# CSN4 (COP9 signalosome complex subunit 4), Drosophila melanogaster [Q9V345]

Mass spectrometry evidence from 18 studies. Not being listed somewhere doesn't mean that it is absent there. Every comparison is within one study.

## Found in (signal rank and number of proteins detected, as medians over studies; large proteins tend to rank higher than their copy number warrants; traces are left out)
• preblastoderm embryo extract [#410 of 2500 (1 study)]
• S2R+ cells [#760 of 4200 (1 study)]
• testis [#1000 of 5700 (1 study)]
• S2 cells (Drosophila melanogaster with Cricket paralysis virus) [#740 of 1400 (1 study)]
• S2 cells [#780 of 1400 (1 study)]
• whole body [#1500 of 4900 (2 studies, 530 to 2500)]
• prepupa [#1900 of 6900 (1 study)]
• midgut [#1300 of 2400 (1 study)]
• head [#2000 of 5300 (3 studies, 1900 to 2000)]
• larva [#2400 of 5100 (2 studies)]

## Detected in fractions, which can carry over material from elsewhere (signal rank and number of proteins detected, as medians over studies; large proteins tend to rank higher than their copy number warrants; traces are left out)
• S2 cells, lipid droplets [#780 of 4100 (1 study)]
• L2-4 cells, cytoplasm [#780 of 3300 (1 study)]

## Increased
• P. entomophila infection (6 h) vs uninfected, in dissected guts of adult male Drosophila melanogaster: 2.1-fold (n=5)
• P. entomophila infection (16 h) vs uninfected, in dissected guts of adult male Drosophila melanogaster: 2.3-fold (n=5)
• P. entomophila infection (16 h) vs uninfected, in dissected guts of adult female Drosophila melanogaster: 2.2-fold (n=5)

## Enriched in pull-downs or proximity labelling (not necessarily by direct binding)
• cytosolic V5-TurboID vs lacZ without TurboID, in NeutrAvidin pull-downs of biotinylated proteins from fat body of Drosophila melanogaster larvae 0 h after wing imaginal disc ablation: 6.3-fold (n=3)
• cytosolic V5-TurboID vs lacZ without TurboID, in NeutrAvidin pull-downs of biotinylated proteins from fat body of non-ablated Drosophila melanogaster larvae, sampled at the 0 h time point: quantified only in cytosolic V5-TurboID (n=3)
• GFP-Fbxo42 pull-down vs GFP alone, in anti-GFP pull-downs from ovaries of Drosophila melanogaster expressing GFP-tagged proteins: quantified only in GFP-Fbxo42 (n=2)
• RNA:ISD hybrid vs single-stranded ISD DNA, in nucleic acid affinity pull-downs from lysates of whole Drosophila melanogaster flies: 2.7-fold (n=3)

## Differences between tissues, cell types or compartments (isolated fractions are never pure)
• jump muscle vs flight muscle, in Drosophila melanogaster: 2.5-fold higher (n=2)